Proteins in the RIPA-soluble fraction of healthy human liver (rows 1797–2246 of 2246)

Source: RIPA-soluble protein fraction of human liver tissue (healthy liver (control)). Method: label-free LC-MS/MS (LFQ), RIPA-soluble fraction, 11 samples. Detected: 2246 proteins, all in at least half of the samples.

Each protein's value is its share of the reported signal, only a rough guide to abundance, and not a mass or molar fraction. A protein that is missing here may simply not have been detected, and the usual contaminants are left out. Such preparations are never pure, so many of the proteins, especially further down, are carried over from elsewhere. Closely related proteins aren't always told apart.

rank,gene,amount (ppm)
1797,DDX6,27
1798,ARRB1,27
1799,CD63,27
1800,ACSF3,27
1801,CSE1L,27
1802,CYBB,27
1803,HSD3B7,27
1804,IMPDH2,27
1805,OTUB1,27
1806,PSMB10,27
1807,TPD52,27
1808,C6,27
1809,STAB2,27
1810,PALM3,27
1811,PITRM1,27
1812,RPS24,27
1813,ACAD8,27
1814,CACYBP,26
1815,MARCKS,26
1816,UMPS,26
1817,TM9SF3,26
1818,EEA1,26
1819,EPB41L2,26
1820,BUB3,26
1821,PTPN6,26
1822,ARL6IP5,26
1823,NUCB2,26
1824,NFIC,26
1825,MACF1,26
1826,CCAR2,26
1827,RO60,26
1828,MECR,26
1829,GNE,26
1830,NOP58,26
1831,FCER1G,26
1832,NPTN,26
1833,PAFAH1B2,26
1834,HCLS1,26
1835,COPS4,25
1836,FBLN1,25
1837,ATAD3B,25
1838,HUWE1,25
1839,PLS1,25
1840,TCEA1,25
1841,KCTD12,25
1842,FUCA1,25
1843,SARS2,25
1844,TXNRD1,25
1845,MAGOH/MAGOHB,25
1846,MRPL12,25
1847,DENR,25
1848,STAT1,25
1849,CD9,25
1850,LNPK,25
1851,UBA3,25
1852,PAXX,25
1853,USP9X,25
1854,GBA3,25
1855,SERPINF1,25
1856,SUMO1,24
1857,SERPIND1,24
1858,CYP51A1,24
1859,FAM98B,24
1860,F12,24
1861,ADD1,24
1862,DLG1,24
1863,PEA15,24
1864,PICALM,24
1865,CAMK2D,24
1866,ACP2,24
1867,CYB5R1,24
1868,APPL1,24
1869,GLS2,24
1870,TAPBP,24
1871,GSTT2B/GSTT2,24
1872,ABCC6,24
1873,RPL35,24
1874,SF3A3,24
1875,HSD17B7,24
1876,HTATIP2,24
1877,SFXN3,24
1878,EIF4E,24
1879,THYN1,23
1880,FUOM,23
1881,NARS1,23
1882,SKIC8,23
1883,TNC,23
1884,DDC,23
1885,TRA2B,23
1886,MARS1,23
1887,PITHD1,23
1888,NT5DC1,23
1889,TMEM43,23
1890,ANKFY1,23
1891,NEK9,23
1892,TXNDC12,23
1893,GMDS,23
1894,MVP,23
1895,GSTM3,23
1896,ABCB4,22
1897,CPNE1,22
1898,POFUT1,22
1899,PRPF8,22
1900,NXF1,22
1901,PPM1B,22
1902,NMT1,22
1903,TRIM28,22
1904,VASP,22
1905,GSPT1/GSPT2,22
1906,DYSF,22
1907,DNM1L,22
1908,COX20,22
1909,ABCB7,22
1910,TPR,22
1911,BROX,22
1912,GALK2,22
1913,PAFAH2,22
1914,CAPN5,22
1915,IGLV3-21/IGLV3-9,22
1916,MTX1,22
1917,SFXN5,22
1918,LSM6,22
1919,LMO7,22
1920,BCAP29,21
1921,ITGA5,21
1922,SERBP1,21
1923,DHRS7B,21
1924,PTGFRN,21
1925,MYO18A,21
1926,SEPTIN8,21
1927,RALA,21
1928,NUDT6,21
1929,SRP68,21
1930,AAMDC,21
1931,CYP4V2,21
1932,SHFL,21
1933,NME3,21
1934,PRMT1,21
1935,FABP5,21
1936,CNPY3,21
1937,ACOX3,21
1938,PLOD3,21
1939,PLD3,21
1940,SLC66A2,21
1941,NIBAN2,21
1942,SNRNP200,20
1943,NOP56,20
1944,STEAP4,20
1945,AUH,20
1946,U2AF1,20
1947,ALG5,20
1948,TMEM97,20
1949,MPZL1,20
1950,STAU1,20
1951,IARS1,20
1952,CARS2,20
1953,RDH10,20
1954,LSM2,20
1955,HTRA2,20
1956,CRK,20
1957,ADRM1,20
1958,HEXB,20
1959,PHKG2,19
1960,DKC1,19
1961,CENPV,19
1962,SARNP,19
1963,MEMO1,19
1964,SEPTIN10,19
1965,CD36,19
1966,AGO1,19
1967,SEH1L,19
1968,ACSL4,19
1969,DNAJC11,19
1970,CDK5RAP3,19
1971,SAFB,19
1972,AKR1B10,19
1973,DERA,19
1974,HSPA4L,19
1975,NSF,19
1976,MYO1D,19
1977,TIMM50,19
1978,SDS,19
1979,HACD2,19
1980,NFKB1,19
1981,RALY,19
1982,ARSD,19
1983,SNAP23,19
1984,SUN2,19
1985,AHSA1,18
1986,ROCK2,18
1987,MTREX,18
1988,C7,18
1989,CORO7,18
1990,IGHV3-15,18
1991,SULT1B1,18
1992,NCKAP1,18
1993,EMD,18
1994,CCDC51,18
1995,SNX12,18
1996,PDE12,18
1997,ADSS1,18
1998,G6PC1,18
1999,UBE2M,18
2000,PPP2R2A,18
2001,ISG15,18
2002,MYH11,18
2003,BPGM,18
2004,XPNPEP1,18
2005,HK1,18
2006,GFM1,18
2007,DNAJC25,18
2008,RDH14,17
2009,MMAA,17
2010,CD99,17
2011,G6PD,17
2012,MTX2,17
2013,MAN2A1,17
2014,NDUFS7,17
2015,ESPN,17
2016,SLC30A7,17
2017,UBE2I,17
2018,COPS8,17
2019,CASK,17
2020,ACOT12,17
2021,NAA15,17
2022,EPS8L2,17
2023,AGPS,17
2024,XPNPEP3,17
2025,FAF2,17
2026,CIRBP,17
2027,STAB1,17
2028,DNAJA3,17
2029,DPYSL3,17
2030,NID1,16
2031,DDX19B,16
2032,RNF170,16
2033,OSTF1,16
2034,GOLGB1,16
2035,LRG1,16
2036,SOD3,16
2037,THNSL1,16
2038,DNAJC8,16
2039,PCTP,16
2040,FERMT3,16
2041,RSL1D1,16
2042,DHRSX,16
2043,ELOB,16
2044,C8G,16
2045,ASPN,16
2046,SLC35F6,16
2047,GCKR,16
2048,ANO6,16
2049,TGOLN2,16
2050,DDX23,16
2051,PTER,15
2052,EIF5,15
2053,ATP6V1H,15
2054,LCN2,15
2055,ADPGK,15
2056,PLIN2,15
2057,ZYX,15
2058,BLVRA,15
2059,MAPRE1,15
2060,RABL3,15
2061,HMGB3,15
2062,GIMAP4,15
2063,SULT1E1,15
2064,ARSA,15
2065,MACROH2A2,15
2066,ABCC3,15
2067,PHPT1,15
2068,BAX,15
2069,SDR39U1,15
2070,EIF1AX/EIF1AY,15
2071,EIF2AK2,15
2072,DYNLRB1/DYNLRB2,15
2073,C2,15
2074,CADM1,15
2075,SEC24B,15
2076,MYH14,14
2077,NUDT9,14
2078,IFI30,14
2079,IGLV3-10,14
2080,TPD52L2,14
2081,ADAR,14
2082,PTPRC,14
2083,UFSP2,14
2084,UBA5,14
2085,G3BP1,14
2086,PKP2,14
2087,LAD1,14
2088,TNPO1,14
2089,AASDHPPT,14
2090,ANXA3,14
2091,AGRN,13
2092,NDUFS5,13
2093,OS9,13
2094,SPAG9,13
2095,AGO2,13
2096,TK2,13
2097,USP7,13
2098,TMA7,13
2099,NUDCD2,13
2100,BCL2L13,13
2101,NPLOC4,13
2102,PALM2AKAP2,13
2103,ROCK1,13
2104,SMC1A,13
2105,CD74,13
2106,ARHGEF10L,13
2107,COA4,13
2108,GLIPR2,13
2109,LRBA,13
2110,CD5L,13
2111,STMN1,13
2112,RARRES2,13
2113,UBE2K,12
2114,ITGB3,12
2115,PRKCA,12
2116,SERPINF2,12
2117,EHD1,12
2118,RPL37,12
2119,PRMT5,12
2120,EPS15,12
2121,THBS2,12
2122,TBC1D24,12
2123,PTDSS1,12
2124,COL4A1,12
2125,CAPG,12
2126,DUT,12
2127,LAMP2,12
2128,CTTN,12
2129,LXN,12
2130,DCUN1D1,12
2131,PLSCR1,12
2132,ETF1,12
2133,PRPF40A,12
2134,PTGR3,12
2135,NAPG,12
2136,MPI,11
2137,RBBP9,11
2138,PDAP1,11
2139,LAMC1,11
2140,PHKA2,11
2141,APIP,11
2142,COPS3,11
2143,HSPB6,11
2144,DST,11
2145,NCEH1,11
2146,SRP19,11
2147,NAT8,11
2148,PURB,11
2149,SEC24A,11
2150,SEC11C,11
2151,DSG2,10
2152,SMC3,10
2153,VNN1,10
2154,TMEM176B,10
2155,LRRFIP1,10
2156,LGALS8,10
2157,OPTN,10
2158,NAGLU,10
2159,SURF1,10
2160,HNRNPAB,9.9
2161,HIP1R,9.7
2162,GOLIM4,9.7
2163,MNDA,9.6
2164,ADAM10,9.6
2165,EIF3M,9.5
2166,SORBS3,9.5
2167,TFRC,9.5
2168,GBP2,9.4
2169,AGPAT2,9.4
2170,GBP3,9.2
2171,HGS,9.2
2172,MRPL46,9.1
2173,MRPL1,9
2174,GNS,9
2175,AKAP12,8.9
2176,TPSB2/TPSAB1,8.8
2177,SCFD1,8.7
2178,CDC42BPB,8.7
2179,XPO1,8.6
2180,NHP2,8.6
2181,UBA2,8.6
2182,CRKL,8.6
2183,ABCC2,8.5
2184,ABRAXAS2,8.4
2185,RTN4IP1,8.4
2186,MYH1,8.4
2187,THBS1,8.3
2188,UACA,8.2
2189,VCAN,8.1
2190,MYO6,8.1
2191,PPM1G,8
2192,TBCB,7.9
2193,FGL1,7.9
2194,CRYAB,7.9
2195,RBM25,7.9
2196,IGHV3-49,7.8
2197,DGLUCY,7.8
2198,LBP,7.7
2199,LBR,7.6
2200,PECAM1,7.6
2201,CHMP1B,7.6
2202,IPO9,7.4
2203,ACTL6A,7.3
2204,NID2,7.3
2205,HKDC1,7.3
2206,ITGAV,7.1
2207,AIF1,7.1
2208,DNM2,7
2209,PXDN,6.8
2210,PALLD,6.7
2211,PLVAP,6.5
2212,BPI,6.5
2213,PSMD5,6.5
2214,TRAM1,6.4
2215,GCA,6.4
2216,CSRP2,6.3
2217,STUB1,6.3
2218,INF2,6.3
2219,SYVN1,6.2
2220,AEBP1,6.2
2221,TES,6
2222,TXLNA,5.9
2223,DAP,5.7
2224,F13A1,5.7
2225,HABP2,5.7
2226,LAMB2,5.5
2227,MYH10,5.4
2228,ARMT1,5.1
2229,P2RX4,5
2230,COL12A1,4.9
2231,VIL1,4.8
2232,MRC2,4.7
2233,ADISSP,4.6
2234,STX18,4.5
2235,RBM39,4.2
2236,APOM,4.1
2237,MYOF,3.7
2238,RAD50,3.5
2239,HMGN4,3.4
2240,BUD31,3.1
2241,TCEAL3/TCEAL5,2.5
2242,ANK1,2.3
2243,PRKAB2,2.2
2244,EPB42,2
2245,SQSTM1,1.7
2246,LAMB1,1.2